**apg-5 Ubiquitin-like modifier-activating enzyme atg7 in Neurospora crassa**

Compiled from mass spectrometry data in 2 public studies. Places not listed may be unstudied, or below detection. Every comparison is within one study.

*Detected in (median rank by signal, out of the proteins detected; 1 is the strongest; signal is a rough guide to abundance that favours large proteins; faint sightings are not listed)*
• mycelium	#1400 of 3600 (1 study)
• conidia	#1400 of 3600 (1 study)
• cultured cells	#1700 of 3600 (1 study)